# O-Succinyl-homoserine

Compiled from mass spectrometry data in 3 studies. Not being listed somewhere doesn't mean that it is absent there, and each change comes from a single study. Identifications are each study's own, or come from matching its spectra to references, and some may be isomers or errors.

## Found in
* feces (Mus musculus) | 1 study
* CD8+ T cells (Mus musculus) | 1 study

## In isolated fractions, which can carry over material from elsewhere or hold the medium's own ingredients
* cultured cells, culture medium (Veillonella parvula) | 1 study

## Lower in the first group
* G6pd knockout vs G6pd control, in activated splenic naive CD8+ T cells from male C57BL/6J mice, cultured with anti-CD3, anti-CD28 and IL-2 for 24 h: 29-fold (n=3)
* Pgd knockout vs Pgd flox/flox control, in activated splenic CD8+ T cells from mice, cultured 24 h with anti-CD3, anti-CD28 and IL-2: 4.3-fold (n=3)